**Tubulin alpha-1 chain (TUBA1), Arabidopsis thaliana**

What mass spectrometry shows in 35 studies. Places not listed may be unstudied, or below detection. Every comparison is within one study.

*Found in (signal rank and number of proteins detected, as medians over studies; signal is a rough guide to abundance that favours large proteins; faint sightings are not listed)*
- seedling (Arabidopsis thaliana with Actinacidiphila cocklensis) — no. 590 of 2400 (1 study)
- seedling (Arabidopsis thaliana with Actinacidiphila bryophytorum) — no. 590 of 2400 (1 study)
- shoot — no. 960 of 5200 (4 studies, 300 to 1600)
- seed — no. 1300 of 7800 (1 study)
- rosette — no. 1100 of 3800 (3 studies, 820 to 1300)
- seedling — no. 1500 of 4700 (9 studies, middle half 900 to 2200)
- cultured cells — no. 1600 of 5100 (2 studies, 1100 to 2200)
- root — no. 1900 of 6600 (5 studies, 240 to 3200)
- leaf epidermis — no. 1600 of 3700 (1 study)
- cell suspension culture — no. 1900 of 4800 (1 study)
- leaf — no. 1600 of 3000 (7 studies, 180 to 2500)
- leaf epidermis (Arabidopsis thaliana with Fusarium graminearum) — no. 1800 of 3600 (1 study)
- mature pollen — no. 2200 of 3700 (1 study)
- whole plant — no. 3000 of 4800 (4 studies, 2200 to 4800)

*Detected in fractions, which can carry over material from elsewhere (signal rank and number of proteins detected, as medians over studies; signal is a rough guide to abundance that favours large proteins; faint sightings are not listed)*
- seed, polysomes — no. 620 of 5300 (1 study)

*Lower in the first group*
- seeds of Arabidopsis thaliana accession Cvi-0 vs seeds of Arabidopsis thaliana accession Col-0; Cvi-0 vs Col-0, imbibed seeds, monosomal fraction: 5.3× (n=3)
- seeds of Arabidopsis thaliana accession Cvi-0 vs seeds of Arabidopsis thaliana accession Col-0; Cvi-0 vs Col-0, imbibed seeds, polysomal fraction: 2.1× (n=3)
- shoots of 14-day-old Arabidopsis thaliana seedlings grown on MS Gelzan plates; proUBQ10::sfGFP-MfnG (OMY-producing) vs wild type: 1.7× (n=3)
- Arabidopsis thaliana plants; carbon starvation vs control with carbon, in atg5 knockout: 1.5× (n=4)
- Arabidopsis thaliana plants; carbon starvation vs control with carbon, in atg7 knockout: 2.2× (n=4)
- Arabidopsis thaliana plants; carbon starvation vs control with carbon, in atg8 nine-gene mutant: 2.3× (n=4)

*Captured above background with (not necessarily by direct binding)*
- anti-GFP pull-downs from leaves of adult Arabidopsis thaliana plants inoculated with Pseudomonas syringae pv. tomato DC3000 hrcC-; YFP-RH3 pull-down vs untransformed control, Pst DC3000 hrcC- inoculated: 5.4× (n=3)
- anti-GFP pull-downs from leaves of adult Arabidopsis thaliana plants inoculated with Pseudomonas syringae pv. tomato DC3000 (HopZ1a); YFP-RH3 pull-down vs untransformed control, Pst DC3000 (HopZ1a) inoculated: 3.6× (n=3)
- anti-GFP pull-downs from three-week-old Arabidopsis thaliana plants; SWP73A-YFP pull-down vs YFP-only control: 8.1× (n=6)
- anti-GFP pull-downs from three-week-old Arabidopsis thaliana plants; SWP73B-YFP pull-down vs YFP-only control: 5.3× (n=6)